Cytochrome f (petA), Zea mays

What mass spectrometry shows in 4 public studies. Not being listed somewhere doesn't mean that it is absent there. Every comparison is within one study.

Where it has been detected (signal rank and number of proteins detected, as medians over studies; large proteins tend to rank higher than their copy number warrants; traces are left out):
- leaf	rank 110 of 1400 (2 studies, 35 to 180)
- leaf (Zea mays with Bipolaris maydis)	rank 100 of 680 (1 study)

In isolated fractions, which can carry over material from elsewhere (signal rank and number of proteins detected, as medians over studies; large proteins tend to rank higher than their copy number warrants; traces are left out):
- leaf, depleted of abundant proteins	rank 300 of 2100 (1 study)

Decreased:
- leaves of popcorn maize seedlings of the osmotic-tolerant inbred line 1824-2 | PEG osmotic stress vs control in tolerant line | 4.7-fold (n=3)
- leaves of popcorn maize seedlings of the osmotic-sensitive inbred line 1877-3 | PEG osmotic stress vs control in sensitive line | 18-fold (n=3)